# Homo sapiens NPPA (Natriuretic peptides A) [P01160]

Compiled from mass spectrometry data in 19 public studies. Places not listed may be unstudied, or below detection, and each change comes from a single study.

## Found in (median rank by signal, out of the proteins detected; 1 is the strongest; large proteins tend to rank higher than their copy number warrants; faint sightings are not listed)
right atrial appendage  no. 20 of 3900 (1 study)
left atrium  no. 390 of 5300 (1 study)
right atrium  no. 430 of 5200 (2 studies, 210 to 660)
left atrial appendage  no. 360 of 2200 (1 study)
iPSC-derived cardiomyocytes  no. 990 of 4600 (4 studies, 530 to 1700)
heart  no. 960 of 3600 (2 studies, 220 to 1700)
cardiac organoids  no. 1300 of 5200 (2 studies, 1000 to 1600)
stem cell-derived cardiomyocyte aggregates  no. 1500 of 4000 (1 study)
left ventricle myocardium  no. 1600 of 2800 (1 study)
left ventricle  no. 2400 of 5000 (3 studies, 1600 to 2600)
interventricular septum  no. 3000 of 5400 (1 study)
Merkel cell carcinoma xenograft tumor (Homo sapiens with Mus musculus)  no. 7500 of 11000 (1 study)

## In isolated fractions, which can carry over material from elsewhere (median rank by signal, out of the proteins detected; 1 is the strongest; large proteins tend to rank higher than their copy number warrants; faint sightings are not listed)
iPSC-derived cardiomyocytes, culture medium  no. 65 of 1500 (1 study)

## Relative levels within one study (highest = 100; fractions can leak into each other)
right atrium 100, left atrium 43, left ventricle 1

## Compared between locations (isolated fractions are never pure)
left atrium vs left ventricle — human heart tissue biopsies from patients undergoing mitral valve surgery — 33x higher (n=3)